# Macaca mulatta BIN1 – Bridging integrator 1

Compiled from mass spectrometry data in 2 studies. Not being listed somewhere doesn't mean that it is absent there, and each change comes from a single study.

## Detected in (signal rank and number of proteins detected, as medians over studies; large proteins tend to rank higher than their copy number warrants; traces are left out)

dorsolateral prefrontal cortex  no. 120 of 1100 (1 study)
supramarginal gyrus  no. 290 of 6200 (1 study)
entorhinal cortex  no. 150 of 1300 (1 study)
primary visual cortex  no. 150 of 1200 (1 study)
frontal pole  no. 340 of 6000 (1 study)
hippocampus  no. 360 of 5800 (1 study)
skeletal muscle  no. 230 of 2000 (1 study)
hypothalamus  no. 420 of 6100 (1 study)
superior temporal gyrus  no. 430 of 6000 (1 study)
skin of back  no. 590 of 5300 (1 study)
facial skin  no. 620 of 3400 (1 study)
adrenal gland  no. 1200 of 7100 (1 study)
spleen  no. 1500 of 6400 (1 study)
lung  no. 1700 of 6200 (1 study)
duodenum  no. 1900 of 5900 (1 study)
fallopian tube  no. 2000 of 6400 (1 study)
femoral vein  no. 1400 of 3300 (1 study)
cecum  no. 2000 of 6500 (1 study)
kidney  no. 2000 of 5900 (1 study)
uterus  no. 1800 of 4800 (1 study)
pancreas  no. 1900 of 5300 (1 study)
ileocecum  no. 2100 of 5300 (1 study)
stomach  no. 2500 of 6600 (1 study)
aortic arch  no. 2500 of 4800 (1 study)
pituitary gland  no. 3100 of 7200 (1 study)
carotid artery  no. 2500 of 4500 (1 study)
femoral artery  no. 2200 of 3500 (1 study)
liver  no. 2700 of 4900 (1 study)
ovary  no. 2600 of 4400 (1 study)